Title: Os03g0246800 protein (Os03g0246800), Oryza sativa

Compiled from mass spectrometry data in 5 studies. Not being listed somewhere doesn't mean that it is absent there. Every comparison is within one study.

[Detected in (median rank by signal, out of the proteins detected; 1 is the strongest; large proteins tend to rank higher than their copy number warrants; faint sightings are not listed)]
- cultured cells — no. 350 of 1900 (1 study)
- shoot (Oryza sativa with Rhizoctonia solani) — no. 1400 of 4300 (1 study)
- shoot — no. 1400 of 4300 (1 study)
- seedling — no. 1700 of 4200 (1 study)
- leaf — no. 2500 of 7000 (2 studies, 1700 to 3300)
- seed — no. 2400 of 6000 (1 study)

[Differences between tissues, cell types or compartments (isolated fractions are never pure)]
- seed vs leaf, in Oryza sativa: 1.6x lower (n=3)